recC, RecBCD enzyme subunit RecC, Pseudomonas aeruginosa [Q9HWB5]

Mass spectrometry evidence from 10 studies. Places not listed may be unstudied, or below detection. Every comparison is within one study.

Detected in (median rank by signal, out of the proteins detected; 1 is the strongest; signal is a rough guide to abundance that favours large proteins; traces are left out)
- cultured cells (Pseudomonas aeruginosa with Pseudomonas phage WCHPA-P1); rank 1100 of 3400 (1 study)
- cultured cells (Pseudomonas aeruginosa with Pseudomonas phage phiKZ); rank 1200 of 3300 (1 study)
- cultured cells; rank 1800 of 3300 (9 studies, middle half 1400 to 1900)